NCU04051 GCN20, Neurospora crassa

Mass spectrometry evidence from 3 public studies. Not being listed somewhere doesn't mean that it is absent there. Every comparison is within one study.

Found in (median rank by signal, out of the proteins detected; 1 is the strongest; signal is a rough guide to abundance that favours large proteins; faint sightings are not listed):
• mycelium — rank 950 of 3600 (1 study)
• cultured cells — rank 910 of 3200 (2 studies, 630 to 1200)
• conidia — rank 1000 of 3600 (1 study)